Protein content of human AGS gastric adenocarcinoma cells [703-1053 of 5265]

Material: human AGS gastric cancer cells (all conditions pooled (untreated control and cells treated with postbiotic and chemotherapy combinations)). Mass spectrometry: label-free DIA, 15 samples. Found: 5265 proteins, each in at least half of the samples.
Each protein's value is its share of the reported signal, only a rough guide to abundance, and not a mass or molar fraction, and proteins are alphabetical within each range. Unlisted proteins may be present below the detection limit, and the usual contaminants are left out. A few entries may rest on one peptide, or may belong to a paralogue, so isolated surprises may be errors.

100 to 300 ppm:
AARS1; ABHD11; ACADM; ACOT13; ACP1; ACTN3; ADAR; ADRM1; ADSS2; AIMP1; ALDH3A2; ALYREF; ANXA7; AP1B1; AP1M1; AP2A1; AP2B1; AP2S1.
AP3B1; APEX1; ARF4; ARF6; ARL5B; ARL6IP5; ARL8A; ARPC1B; ATAD3A; ATP1B1; ATP5F1D; ATP5ME; ATP6V0C; ATP6V0D1; ATP6V1A; ATXN2L; BAG2; BAX.
BCAP31; BCAT2; BCL2L1; BLVRA; BOP1; BUB3; BUD23; CAND1; CARS1; CBX1; CCAR2; CD47; CD55; CD9; CDIPT; CDK1; CEPT1; CFDP1.
CHORDC1; CKMT1A; CLIC3; CLIC4; CLPTM1; CNIH4; CNOT1; CNP; COPB1; COPG1; COPZ1; CORO1C; COX5A; COX6B1; CPOX; CPSF6; CREBZF; CSNK2A1.
CSRP1; CTNNB1; CTSE; CYB5B; CYB5R1; DAD1; DBNL; DCTN2; DCXR; DDAH2; DDX27; DDX46; DEK; DHX15; DHX8; DIABLO; DLAT; DLD.
DNAJA2; DNAJC3; DNAJC8; DNASE2; DNM1L; DNM2; DPP3; DPYSL3; DTYMK; DYNC1LI2; DYNLRB1; ECI1; EHD1; EHD3; EHD4; EIF1AX; EIF3A; EIF3D.
EIF3G; EIF3L; EIF4E; EIF4G2; ELOC; EPS8L2; ERAL1; EWSR1; EXOSC2; FAM162A; FEN1; FHL2; FKBP2; FTL; FUBP3; FUT8; G3BP1; GATM.
GBA1; GCDH; GCN1; GET3; GFPT1; GFUS; GGH; GLG1; GLOD4; GMPS; GNPAT; GPRC5A; GPX1; GRB2; GRHPR; GRPEL1; GSPT1; GSR.
GSS; GTF2H2/GTF2H2C; GTF2I; HDAC1; HEXA; HINT1; HLA-C; HNRNPDL; HNRNPF; HNRNPH3; HNRNPUL2; HPRT1; IARS2; IDH3A; IDH3B; IDH3G; IMUP; IPO5.
ITGA2; ITGA6; IVD; JAGN1; JPT1; JPT2; LARS1; LASP1; LETM1; LMNB2; LONP1; LRPAP1; LRRC47; LUZP1; MANF; MAPK1; MARS1; MLEC.
MOGS; MRTO4; MT-CO2; MTAP; MTHFD2; MTPN; MYADM; MYDGF; NAA15; NAPA; NCEH1; NCLN; NDUFA4; NDUFS1; NEDD8; NENF; NHERF1; NIPSNAP1.
NIPSNAP2; NME1; NOC2L; NOP58; NPC2; NPEPPS; NSUN2; NUCKS1; NUDC; NUDT21; NUP93; OCIAD2; OSBP; OSTC; OSTF1; PADI2; PAFAH1B1; PCK2.
PCNP; PDCD10; PDCD5; PEPD; PFDN2; PFKL; PGLS; PIP4K2C; PLEKHG3; PLIN3; PLPBP; PODXL; POTEJ; PPA2; PPP2R2A; PPP2R5A; PRMT5; PRPF8.
PSMA2; PSMB2; PSMB7; PSMC2; PSMC4; PSMC5; PSMD1; PSMD12; PSMD13; PSME2; PSPC1; PTMS; PUF60; PWP1; QDPR; RAB11FIP1; RAB21; RAB2A.
RAB35; RAB5C; RAD23B; RANBP1; RBM12; RBM8A; RCC1; RPL10; RPL32; RPL35A; RPL36A; RPS10; RPS21; RPS24; RPS27L; RTRAF; SAE1; SAFB.
SAMM50; SARNP; SCCPDH; SDHA; SDHB; SEC11A; SEC24C; SEC31A; SEPTIN11; SEPTIN2; SEPTIN9; SERPINB8; SF3A1; SF3B2; SFMBT1; SGTA; SH3KBP1; SLC12A2.
SLC25A11; SLC25A15; SLC25A25; SLC27A4; SLC2A1; SLC7A5; SNRPGP15; SNX3; SORD; SQOR; SRI; SRP14; SRPRB; SRSF9; SSRP1; ST13; STAU1; STOML2.
STRAP; STT3B; SUCLA2; SUMO1; SURF4; SYNJ2BP; TARS1; TCEA1; TES; TFAM; THRAP3; TIGAR; TIMP1; TM9SF2; TMED4; TMEM104; TMEM33; TMEM43.
TMEM70; TNPO1; TOMM22; TOMM5; TOMM70; TPD52L2; TRIM25; TRMT10C; TTC1; TXNDC12; UBA6; UBE2D3; UCHL3; UFM1; USP5; UTP14A; VASP; VDAC3.
VPS29; VTA1; WDR62; XPO1; XRN2; YBX1; YWHAG; ZDHHC20; ZYX.